# At3g61490 Pectin lyase-like superfamily protein in Arabidopsis thaliana [AT3G61490]

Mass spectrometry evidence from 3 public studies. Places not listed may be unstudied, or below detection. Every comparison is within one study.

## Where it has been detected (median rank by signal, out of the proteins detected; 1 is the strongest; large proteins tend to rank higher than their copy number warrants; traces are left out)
• whole plant — no. 6200 of 10000 (1 study)

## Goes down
• 24 h white light vs 0 h (etiolated) — whole seedlings of Arabidopsis thaliana Col-0 grown 3 days in the dark — 1.9-fold (n=3)
• 48 h white light vs 0 h (etiolated) — whole seedlings of Arabidopsis thaliana Col-0 grown 3 days in the dark — 3.4-fold (n=3)
• 72 h white light vs 0 h (etiolated) — whole seedlings of Arabidopsis thaliana Col-0 grown 3 days in the dark — 5.9-fold (n=3)
• 96 h white light vs 0 h (etiolated) — whole seedlings of Arabidopsis thaliana Col-0 grown 3 days in the dark — 5.2-fold (n=3)
• carbon starvation vs control with carbon — Arabidopsis thaliana Col-0 plants — 11-fold (n=4)
• nitrogen starvation vs control with nitrogen — Arabidopsis thaliana Col-0 plants — 6.1-fold (n=4)
• carbon starvation vs control with carbon, in atg7 knockout — Arabidopsis thaliana plants — quantified only in atg7 control (n=4)
• nitrogen starvation vs control with nitrogen, in atg7 knockout — Arabidopsis thaliana plants — quantified only in atg7 control (n=4)